## LIM homeobox transcription factor 1-beta (LMX1B) in Homo sapiens

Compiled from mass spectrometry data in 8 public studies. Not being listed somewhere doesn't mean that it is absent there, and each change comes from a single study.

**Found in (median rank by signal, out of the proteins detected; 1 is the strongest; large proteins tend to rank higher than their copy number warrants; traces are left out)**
iPSC-derived midbrain progenitor cells [no. 720 of 6700 (1 study)]
BT-474 cells [no. 3800 of 8000 (2 studies, 3000 to 4500)]
MCF-7 cells [no. 4400 of 6700 (2 studies, 3800 to 5000)]
MDA-MB-468 cells [no. 7400 of 11000 (1 study)]
SK-MEL-28 cells [no. 7500 of 11000 (1 study)]

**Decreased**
co-culture with MDA-MB-231 cells (24 h, Transwell) vs culture alone [human MCF7 breast cancer cells]: 1.4x (n=3)
STARD7 shRNA knockdown vs control shRNA [human MCF7 breast cancer cells]: 2.3x (n=3)

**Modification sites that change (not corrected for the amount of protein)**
K243 acetylation (O60663): MS-275 (3 µM, 24 h) vs untreated [human HAP1 cells]: 2.2x higher (n=3)